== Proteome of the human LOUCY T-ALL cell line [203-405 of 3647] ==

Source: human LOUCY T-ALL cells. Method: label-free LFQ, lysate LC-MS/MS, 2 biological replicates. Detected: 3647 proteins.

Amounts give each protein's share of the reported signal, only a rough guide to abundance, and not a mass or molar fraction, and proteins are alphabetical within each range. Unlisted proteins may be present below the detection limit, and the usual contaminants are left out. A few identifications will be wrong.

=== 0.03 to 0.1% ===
gene name	accession
AARS1	P49588
ACOT7/ACOT7L	O00154
ACTN1/ACTN2	P12814
ADA	P00813
ADH5	P11766
AHCY	P23526
AKR1A1	P14550
ALYREF	Q86V81
ANP32B	Q92688
ANXA2/ANXA2P2	P07355
APEX1	P27695
ARF1/ARF3	P84077
ARHGDIA	P52565
ARPC1B	O15143
ARPC2	O15144
ARPC4	P59998
ARPC5	O15511
ATP1A1/ATP1A2/ATP1A4/…	P05023
ATP5F1A	P25705
CACYBP	Q9HB71
CAD/CPS1	P27708
CAND1/CAND2	Q86VP6
CAPG	P40121
CBX3	Q13185
CCAR2	Q8N163
CCT6A	P40227
CDK1/CDK3/CDK15/…	P06493
CDK6	Q00534
CHD4	Q14839
CNN2	Q99439
COPA	P53621
CTPS1	P17812
DDB1	Q16531
DDX1	Q92499
DDX3X/DDX4	O00571
DHX15	O43143
DUT	P33316
EEF1B2	P24534
EFTUD2	Q15029
EIF2S1	P05198
EIF2S3/EIF2S3B	P41091
EIF3A	Q14152
EIF3B	P55884
EIF3C	Q99613
EIF4A3	P38919
EIF4G1/C7orf57	Q04637
ERH	P84090
FBL	P22087
FDPS	P14324
FERMT3	Q86UX7
FKBP5	Q13451
FUBP1	Q96AE4
FUS	P35637
G3BP1	Q13283
G6PD	P11413
GART	P22102
GLO1	Q04760
GMPS	P49915
GNAI2	P04899
GSN	P06396
GSR	P00390
GTF2I/GTF2IRD2/GTF2IRD2B	P78347
H2AZ2/H2AZ1	Q71UI9
HCLS1	P14317
HDGF	P51858
HINT1	P49773
HLA-A	P04439
HMGB2	P26583
HMGCS1/HMGCS2	Q01581
HNRNPDL	O14979
HNRNPH3	P31942
HNRNPR	O43390
HNRNPUL2	Q1KMD3
HSD17B10	Q99714
HSPA4	P34932
HSPH1	Q92598
HYOU1/TEX15	Q9Y4L1
IARS1	P41252
IDH1	O75874
IFI16	Q16666
ILF2	Q12905
IMMT	Q16891
IMPDH2	P12268
IQGAP1	P46940
KARS1	Q15046
KPNB1	Q14974
LAP3	P28838
LUC7L2	Q9Y383
MAPRE1	Q15691
MYO18A	Q92614
NASP	P49321
NHERF1	O14745
NUDC	Q9Y266
NUMA1	Q14980
NUTF2	P61970
P4HB	P07237
PAK2	Q13177
PDCD6IP	Q8WUM4
PDIA4	P13667
PDIA6	Q15084
PFKP	Q01813
PHB1	P35232
PLIN3	O60664
PPIB	P23284
PPP1CA	P62136
PPP2CA	P67775
PPP2R1A	P30153
PRDX2	P32119
PRDX3	P30048
PRKCSH	P14314
PRMT1/PRMT8	Q99873
PRPF8	Q6P2Q9
PRPS2	P11908
PSMA1	P25786
PSMA5	P28066
PSMA6	P60900
PSMA7/PSMA8	O14818
PSMD1	Q99460
PSMD2	Q13200
PSME1	Q06323
PTGES3	Q15185
PTPN6	P29350
RAB11B/RAB11A/RAB25	Q15907
RAB7A	P51149
RAC2	P15153
RANBP1	P43487
RAP1B/RAP1BL	P61224
RBBP4	Q09028
RBBP7	Q16576
RBM14	Q96PK6
RBMX/RBMXL2/RCOR2	P38159
RECQL	P46063
RHOA/RHOB	P61586
RNPEP	Q9H4A4
RPL10/RPL10L	P27635
RPL10A	P62906
RPL11	P62913
RPL13	P26373
RPL18	Q07020
RPL21	P46778
RPL23	P62829
RPL27	P61353
RPL30	P62888
RPL7	P18124
RPL7A	P62424
RPL9	P32969
RPN1	P04843
RPS11	P62280
RPS13	P62277
RPS18	P62269
RPS19	P39019
RPS2	P15880
RPS25	P62851
RPS27A/UBB/UBC	P62979
RPS4X	P62701
RPS6	P62753
RPS9	P46781
RUVBL1	Q9Y265
RUVBL2	Q9Y230
SAE1	Q9UBE0
SAFB	Q15424
SEPTIN2	Q15019
SEPTIN6	Q14141
SEPTIN7/SEPTIN14	Q16181
SEPTIN9	Q9UHD8
SF3A1	Q15459
SF3B1	O75533
SF3B2	Q13435
SF3B3	Q15393
SMC3	Q9UQE7
SND1	Q7KZF4
SNRNP200	O75643
SNRPB	P14678
SNRPD2	P62316
SNRPD3	P62318
SNRPF	P62306
SRI	P30626
SRSF1	Q07955
SRSF7	Q16629
SSB	P05455
SSRP1	Q08945
STAT5B	P51692
SUB1	P53999
SUPT16H	Q9Y5B9
TALDO1	P37837
TARS1	P26639
TCP1	P17987
TOP1	P11387
TOP2A	P11388
TPR	P12270
TPT1/TPT1P8	P13693
TUFM	P49411
TXN	P10599
UBE2N/UBE2NL	P61088
UPF1	Q92900
VARS1	P26640
VASP	P50552
VDAC1	P21796
VDAC2	P45880
XPO1	O14980
YARS1	P54577
YWHAH	Q04917
ZYX	Q15942